== Choline-phosphate cytidylyltransferase A (Pcyt1a), Mus musculus (entries 1 to 187 of 374) ==

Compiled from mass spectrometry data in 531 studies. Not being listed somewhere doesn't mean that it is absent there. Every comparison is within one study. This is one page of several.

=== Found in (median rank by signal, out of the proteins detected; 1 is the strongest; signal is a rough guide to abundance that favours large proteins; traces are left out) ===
- granulosa cells — rank 400 of 3200 (1 study)
- alveolar type 2 cells — rank 510 of 3700 (1 study)
- Hoxb8-derived neutrophils — rank 530 of 3900 (1 study)
- spinal cord macrophages — rank 840 of 8400 (1 study)
- round spermatids — rank 850 of 7000 (1 study)
- mast cells — rank 840 of 6600 (1 study)
- adipose tissue — rank 940 of 6500 (1 study)
- astrocytes — rank 990 of 6800 (2 studies, 150 to 1800)
- nucleus pulposus — rank 820 of 4300 (1 study)
- spinal cord stem cell cultures — rank 900 of 4900 (1 study)
- small intestine epithelium — rank 900 of 4900 (1 study)
- Hoxb8-FL cells — rank 660 of 2600 (1 study)
- intestine — rank 1000 of 6000 (4 studies, 430 to 1300)
- testis — rank 1000 of 5500 (8 studies, middle half 390 to 1400)
- leukemia stem cells — rank 1100 of 6100 (2 studies, 590 to 1600)
- jejunum — rank 1000 of 5400 (3 studies, 650 to 3200)
- Hoxb8-derived macrophages — rank 1000 of 5100 (2 studies, 740 to 1300)
- small intestine — rank 1100 of 6000 (2 studies, 860 to 1400)
- neural stem cells — rank 930 of 4000 (3 studies, 710 to 1800)
- kidney tubules — rank 1100 of 6100 (2 studies, 1100 to 1200)
- hematopoietic progenitor cells — rank 1200 of 6600 (1 study)
- type II pneumocytes — rank 600 of 1600 (1 study)
- stomach — rank 1300 of 7700 (3 studies, 1300 to 1800)
- cardiac endothelial cells — rank 720 of 2100 (1 study)
- lineage-negative bone marrow cells — rank 980 of 4000 (1 study)
- spermatocytes — rank 1300 of 7000 (1 study)
- forebrain excitatory neurons — rank 1100 of 4700 (1 study)
- Hoxb8 progenitor cells — rank 1100 of 4800 (1 study)
- bone marrow neutrophils — rank 1100 of 4000 (3 studies, 730 to 1100)
- large intestine — rank 1400 of 7300 (1 study)
- bone marrow-derived macrophages — rank 1300 of 5600 (10 studies, middle half 1000 to 1600)
- primary hepatocytes — rank 1200 of 4900 (2 studies, 760 to 1600)
- intestinal crypts — rank 1000 of 3800 (2 studies, 840 to 1200)
- MEF cells — rank 1200 of 5100 (1 study)
- cancer-associated fibroblasts — rank 1300 of 5500 (1 study)
- gastric epithelial cells — rank 1200 of 4400 (1 study)
- bone marrow — rank 1200 of 4400 (4 studies, 940 to 1400)
- Renca cells — rank 540 of 920 (1 study)
- monocytic MDSCs — rank 770 of 1900 (1 study)
- cortical astrocytes — rank 1500 of 6500 (1 study)
- colon epithelium (Mus musculus with Citrobacter rodentium) — rank 1400 of 6300 (1 study)
- tear fluid — rank 670 of 1300 (2 studies, 640 to 700)
- renal proximal tubule cells — rank 840 of 2000 (1 study)
- glomeruli — rank 1800 of 9700 (1 study)
- diaphragm — rank 1500 of 6100 (1 study)
- macrophages — rank 1400 of 5500 (2 studies, 1300 to 1600)
- C2C12 cells — rank 1500 of 6100 (2 studies)
- soleus muscle — rank 1300 of 4800 (5 studies, 830 to 1500)
- AML cells — rank 1400 of 5600 (1 study)
- cortex — rank 1600 of 6700 (1 study)
- glomerular endothelial cells — rank 1200 of 4000 (1 study)
- mini-oocytes — rank 1500 of 6000 (1 study)
- thoracic aorta — rank 1800 of 7900 (1 study)
- iKras PDAC cells — rank 1400 of 5100 (1 study)
- lung neutrophils — rank 1300 of 4000 (2 studies, 1200 to 1400)
- left atrium — rank 1500 of 5300 (2 studies, 1300 to 1700)
- cecal submucosal edema — rank 930 of 2100 (1 study)
- intestinal smooth muscle — rank 640 of 960 (1 study)
- left ventricle — rank 1400 of 4700 (6 studies, 1100 to 2100)
- right atrium — rank 1600 of 5500 (2 studies, 1200 to 1900)
- colon epithelial cells — rank 1700 of 6800 (3 studies, 1500 to 1900)
- muscle-tendon junction — rank 1200 of 3400 (1 study)
- morula — rank 1400 of 4300 (2 studies, 1300 to 1400)
- right ventricle — rank 1500 of 4800 (4 studies, 1300 to 1900)
- mesangial cells — rank 1300 of 3500 (1 study)
- intestinal organoids — rank 1600 of 5300 (2 studies, 1500 to 1700)
- kidney glomerulus — rank 2000 of 8800 (1 study)
- liver — rank 1500 of 5100 (77 studies, middle half 1300 to 1900)
- intestinal epithelial cells — rank 1800 of 7300 (1 study)
- NSC-34 cells — rank 1800 of 6300 (1 study)
- GT1-7 cells — rank 1400 of 3700 (1 study)
- neocortex — rank 1600 of 5100 (1 study)
- gonadal white adipocytes — rank 2000 of 7600 (1 study)
- abscess interface (Mus musculus with Staphylococcus aureus) — rank 1100 of 2200 (1 study)
- pancreatic cancer cells — rank 1900 of 7100 (1 study)
- skin — rank 1600 of 5100 (2 studies, 1300 to 2000)
- podocytes — rank 1700 of 5500 (2 studies, 1600 to 1800)
- full-grown oocytes — rank 1500 of 4200 (1 study)
- B16-F10 cells — rank 2000 of 7400 (1 study)
- N9 microglia — rank 1800 of 6300 (1 study)
- blood myeloid cells — rank 1800 of 6000 (1 study)
- tenocytes — rank 1800 of 6200 (1 study)
- heart left ventricle — rank 1600 of 4600 (4 studies, 980 to 1900)
- NIH-3T3 cells — rank 1700 of 5700 (5 studies, 180 to 2500)
- spermatogonia — rank 2000 of 7300 (1 study)
- microglia — rank 1800 of 6300 (7 studies, 440 to 3100)
- bone marrow monocytes — rank 1500 of 4100 (1 study)
- fibroblasts — rank 1900 of 6400 (2 studies, 1200 to 2500)
- dorsal root ganglion macrophages — rank 1000 of 1900 (1 study)
- gastrocnemius muscle — rank 1400 of 3800 (4 studies, 960 to 2000)
- quadriceps muscle — rank 1600 of 4700 (2 studies, 1100 to 2200)
- inhibitory forebrain neurons — rank 1500 of 3800 (1 study)
- liver sinusoidal endothelial cells — rank 1900 of 6500 (1 study)
- ovary — rank 2000 of 6900 (2 studies, 1100 to 2800)
- oocytes — rank 1400 of 3500 (2 studies, 700 to 2100)
- visceral adipose tissue — rank 1900 of 6300 (2 studies, 1700 to 2100)
- glomerulus — rank 1600 of 4200 (5 studies, 620 to 2100)
- MH22a cells — rank 1900 of 6300 (1 study)
- brown adipose tissue — rank 1700 of 5000 (8 studies, middle half 1600 to 1800)
- forebrain — rank 2100 of 7600 (1 study)
- liver endothelial cells — rank 1600 of 4100 (1 study)
- skeletal muscle — rank 1500 of 3800 (9 studies, middle half 1200 to 1600)
- subcutaneous adipose tissue — rank 1900 of 6200 (2 studies, 1900 to 2000)
- preosteoclasts — rank 1800 of 5600 (1 study)
- activated splenocytes — rank 1800 of 5000 (1 study)
- gonadal adipose tissue — rank 2000 of 6400 (1 study)
- lung — rank 1800 of 5400 (18 studies, middle half 1500 to 2200)
- femur — rank 2000 of 6200 (1 study)
- hepatoma cells — rank 2300 of 8600 (1 study)
- RAW264.7 cells — rank 1800 of 5100 (4 studies, 1100 to 3300)
- bEnd.3 cells — rank 1900 of 5300 (2 studies, 1500 to 2200)
- lung tumor — rank 1800 of 5000 (2 studies, 1400 to 2200)
- B16 cells — rank 1900 of 5600 (1 study)
- osteoclasts — rank 1500 of 3400 (1 study)
- cortical thymic epithelial cells — rank 1400 of 2900 (1 study)
- embryonic fibroblasts — rank 2100 of 6400 (18 studies, middle half 1500 to 2300)
- kidney abscess (Mus musculus with Staphylococcus aureus) — rank 1200 of 2100 (1 study)
- E0771 cells — rank 2100 of 6000 (1 study)
- pericytes — rank 1900 of 5000 (1 study)
- reprogrammed hepatocytes — rank 1700 of 3800 (1 study)
- muscle stem cells — rank 2100 of 5900 (2 studies, 710 to 3500)
- kidney — rank 2000 of 5500 (22 studies, middle half 1700 to 2300)
- spinal cord neural stem cells — rank 2000 of 5400 (1 study)
- retina — rank 1900 of 4600 (8 studies, middle half 1700 to 2100)
- forearm bone — rank 2200 of 6400 (1 study)
- aorta — rank 1800 of 4400 (3 studies, 1800 to 2300)
- CLU177 cells — rank 1800 of 4100 (1 study)
- cecum — rank 1800 of 4200 (1 study)
- hippocampal neurons — rank 2500 of 8000 (1 study)
- hepatocytes — rank 2000 of 5300 (4 studies, 490 to 2600)
- pelvis — rank 2200 of 6100 (1 study)
- spleen — rank 2300 of 6600 (11 studies, middle half 1500 to 2500)
- tendon — rank 1700 of 3600 (1 study)
- IMG microglial cells — rank 2500 of 7700 (2 studies)
- colon — rank 2200 of 6100 (6 studies, 1900 to 2900)
- heart — rank 1900 of 4300 (24 studies, middle half 1500 to 2100)
- midbrain — rank 2000 of 5100 (1 study)
- late 2-cell embryo — rank 2100 of 5200 (2 studies, 1900 to 2200)
- peritoneal macrophages — rank 2400 of 6800 (1 study)
- tibialis anterior muscle — rank 1300 of 2000 (3 studies, 1200 to 1400)
- muscle — rank 1700 of 3500 (2 studies, 1500 to 1900)
- calvarial osteoblasts — rank 2000 of 4800 (1 study)
- ML-1 cells — rank 2400 of 7000 (1 study)
- Ba/F3 cells — rank 2100 of 5300 (2 studies, 2000 to 2300)
- sciatic nerve — rank 1800 of 3900 (4 studies, 1500 to 2700)
- bone marrow-derived dendritic cells — rank 1700 of 3200 (1 study)
- neural retina — rank 2300 of 6200 (2 studies, 2000 to 2700)
- cortical neurons (Mus musculus with West Nile virus) — rank 2100 of 4800 (1 study)
- dorsal root ganglion — rank 2400 of 6600 (2 studies, 2100 to 2700)
- pancreatic cancer organoids — rank 2100 of 5100 (1 study)
- cerebellum — rank 2300 of 6000 (7 studies, 2000 to 4300)
- cultured microglia — rank 2500 of 7000 (1 study)
- blood basophils — rank 1800 of 3700 (1 study)
- forepaw — rank 1800 of 3500 (1 study)
- preCFU-E bone marrow progenitors — rank 2000 of 4400 (1 study)
- lung fibroblasts — rank 2600 of 7100 (1 study)
- brain endothelial cells — rank 2200 of 4900 (4 studies, 1600 to 2700)
- subcutaneous white adipose tissue — rank 2400 of 6100 (3 studies, 1700 to 2800)
- cortical neurons — rank 2300 of 5800 (6 studies, 1900 to 3900)
- C2C12 myotubes — rank 2300 of 5300 (2 studies, 2100 to 2500)
- BV-2 cells — rank 2500 of 6200 (3 studies, 2400 to 4000)
- small cell lung cancer cells — rank 2400 of 5700 (1 study)
- somites — rank 2800 of 7500 (1 study)
- Y1 cells — rank 1900 of 3400 (1 study)
- γδT17 cells — rank 2500 of 6100 (1 study)
- proximal colon — rank 2500 of 5900 (1 study)
- posterior presomitic mesoderm — rank 2800 of 7400 (1 study)
- MPC3 cells — rank 1600 of 2500 (1 study)
- peritoneal mast cells — rank 2200 of 4700 (1 study)
- preMegE bone marrow progenitors — rank 2100 of 4200 (1 study)
- peripheral nerve — rank 1800 of 2900 (1 study)
- embryonic cerebral cortex — rank 2600 of 6200 (2 studies, 1600 to 3600)
- pancreatic epithelial cells — rank 2400 of 5400 (1 study)
- neural progenitor cells — rank 1600 of 2400 (3 studies, 590 to 2400)
- blood progenitor cells — rank 3000 of 8300 (1 study)
- LM3 cells — rank 2600 of 5800 (1 study)
- naive CD4+ T cells — rank 2300 of 4500 (1 study)
- Neuro-2a cells — rank 2800 of 6900 (3 studies, 1400 to 3300)
- anterior presomitic mesoderm — rank 3000 of 7500 (1 study)
- induced regulatory T cells — rank 2100 of 3800 (1 study)
- pancreatic islets — rank 2900 of 7200 (4 studies, 1700 to 3600)
- fetal liver HSPCs — rank 2000 of 3300 (1 study)
- cortical GFP-negative cells — rank 2200 of 3900 (2 studies, 1800 to 2600)
- hippocampus — rank 2900 of 6700 (9 studies, middle half 2500 to 4000)
- CD8+ T cells — rank 2900 of 6800 (11 studies, middle half 2500 to 3500)
- immortalized bone marrow-derived macrophages — rank 2300 of 4400 (5 studies, 2000 to 3300)
- cardiomyocytes — rank 2700 of 5800 (2 studies, 1900 to 3500)